Drosophila melanogaster Cep97 – Centrosomal protein 97kDa, isoform B

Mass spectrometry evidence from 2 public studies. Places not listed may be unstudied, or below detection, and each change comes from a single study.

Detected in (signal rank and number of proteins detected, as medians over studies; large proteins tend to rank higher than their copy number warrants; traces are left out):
• testis  rank 1700 of 5700 (1 study)

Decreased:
• indirect flight muscles of adult Drosophila melanogaster | salm knockdown vs wild type | 3.6-fold (n=2)

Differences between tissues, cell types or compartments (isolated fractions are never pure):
• Drosophila melanogaster | jump muscle vs flight muscle | 9.7-fold lower (n=2)